LOC123039953 (Ribosomal protein L10e/L16 domain-containing protein) in Triticum aestivum

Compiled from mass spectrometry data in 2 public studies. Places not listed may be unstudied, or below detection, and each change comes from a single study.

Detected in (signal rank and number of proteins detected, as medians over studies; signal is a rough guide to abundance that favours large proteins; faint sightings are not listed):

- root [#240 of 6100 (1 study)]
- leaf [#280 of 4100 (1 study)]

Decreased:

- drought (20% PEG-6000, 8 days) vs control [leaves of hydroponically grown wheat seedlings (cultivar Leningradskaya 6)]: 1.7x (n=3)